## Zea mays ZEAMMB73_Zm00001d019635 Actin-7

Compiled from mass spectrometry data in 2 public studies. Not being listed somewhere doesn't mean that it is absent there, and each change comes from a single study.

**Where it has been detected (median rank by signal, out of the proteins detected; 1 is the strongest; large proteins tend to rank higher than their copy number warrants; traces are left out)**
- callus | #520 of 1400 (1 study)
- embryo | #720 of 1700 (1 study)

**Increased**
- callus induced from immature embryo (one month) vs immature embryo — callus induced in culture from immature zygotic embryos of maize Tuxpeño VS-535 vs immature zygotic embryos of maize Tuxpeño VS-535 — 1.7-fold (n=3)
- callus induced from mature embryo (one month) vs mature embryo — callus induced in culture from mature zygotic embryos of maize Tuxpeño VS-535 vs mature zygotic embryos of maize Tuxpeño VS-535 — 6.7-fold (n=3)
- low nitrogen (10% N) vs high nitrogen (100% N) — leaves of popcorn inbred line L80 (low nitrogen use efficiency) at V6 stage — 1.8-fold (n=3)

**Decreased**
- mature embryo vs immature embryo — mature zygotic embryos of maize Tuxpeño VS-535 vs immature zygotic embryos of maize Tuxpeño VS-535 — 2.4-fold (n=3)
- low nitrogen (10% N) vs high nitrogen (100% N) — roots of popcorn inbred line L80 (low nitrogen use efficiency) at V6 stage — quantified only in L80 high N (n=3)